Title: PPP6R2 (Protein phosphatase 6 regulatory subunit 2) in Sus scrofa [A0A286ZKZ5]

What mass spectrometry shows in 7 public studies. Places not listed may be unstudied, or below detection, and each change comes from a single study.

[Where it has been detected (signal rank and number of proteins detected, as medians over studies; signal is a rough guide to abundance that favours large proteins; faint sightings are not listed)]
- pituitary gland | rank 2400 of 6400 (1 study)
- right ventricle | rank 2800 of 5000 (1 study)
- pancreas | rank 3300 of 6900 (1 study)
- left ventricle | rank 2800 of 5000 (1 study)
- cerebral cortex | rank 2700 of 4600 (1 study)
- left atrium | rank 3000 of 5200 (1 study)
- right atrium | rank 3000 of 5200 (1 study)
- longissimus dorsi muscle | rank 3100 of 5100 (1 study)
- liver | rank 3500 of 5600 (1 study)
- caudate nucleus | rank 3500 of 5100 (1 study)
- pancreatic ductal organoids | rank 5800 of 8300 (1 study)

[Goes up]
- 6 months vs 0 months old, small-body Lijiang pigs [longissimus dorsi muscle of small-body Lijiang pigs]: 1.6-fold (n=3)